## spag – RNA polymerase II-associated protein 3, Drosophila melanogaster [Q9V3E9]

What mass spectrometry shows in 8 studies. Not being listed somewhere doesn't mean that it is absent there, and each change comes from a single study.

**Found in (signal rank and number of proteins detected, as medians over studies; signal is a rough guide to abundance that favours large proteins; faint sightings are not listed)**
- testis — no. 510 of 5700 (1 study)
- embryo — no. 760 of 1600 (1 study)
- whole body — no. 2300 of 4900 (2 studies, 1900 to 2700)
- prepupa — no. 3300 of 6900 (1 study)
- S2R+ cells — no. 2900 of 4300 (1 study)

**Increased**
- P. entomophila infection (16 h) vs uninfected [dissected guts of adult male Drosophila melanogaster]: 1.5x (n=5)
- P. entomophila infection (16 h) vs uninfected [dissected guts of adult female Drosophila melanogaster]: 2.3x (n=5)

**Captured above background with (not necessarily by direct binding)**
- Myc::Ecd wild-type pull-down vs mock [anti-Myc immunoprecipitates from Drosophila melanogaster S2 cells]: 80x (n=4)
- Myc::Ecd del34 pull-down vs mock [anti-Myc immunoprecipitates from Drosophila melanogaster S2 cells]: 63x (n=4)